CG7556 – CG7556, isoform A, Drosophila melanogaster

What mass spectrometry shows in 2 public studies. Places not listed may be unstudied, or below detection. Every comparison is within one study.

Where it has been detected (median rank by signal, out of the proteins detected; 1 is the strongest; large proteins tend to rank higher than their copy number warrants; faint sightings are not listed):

- S2R+ cells; no. 1300 of 4200 (1 study)

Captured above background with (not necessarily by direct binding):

- NeutrAvidin pull-downs of biotinylated proteins from fat body of Drosophila melanogaster larvae 6 h after wing imaginal disc ablation | ER BirA*G3-ER vs cytosolic V5-TurboID labeling | 3.3× (n=3)
- NeutrAvidin pull-downs of biotinylated proteins from fat body of Drosophila melanogaster larvae 6 h after wing imaginal disc ablation | Golgi Mgat2-TurboID vs lacZ without TurboID | 4.7× (n=3)
- NeutrAvidin pull-downs of biotinylated proteins from fat body of Drosophila melanogaster larvae 0 h after wing imaginal disc ablation | ER BirA*G3-ER vs cytosolic V5-TurboID labeling | 2× (n=3)
- NeutrAvidin pull-downs of biotinylated proteins from fat body of Drosophila melanogaster larvae 0 h after wing imaginal disc ablation | Golgi Mgat2-TurboID vs lacZ without TurboID | quantified only in Golgi Mgat2-TurboID (n=3)
- NeutrAvidin pull-downs of biotinylated proteins from fat body of non-ablated Drosophila melanogaster larvae, sampled at the 6 h time point | Golgi Mgat2-TurboID vs lacZ without TurboID | quantified only in Golgi Mgat2-TurboID (n=3)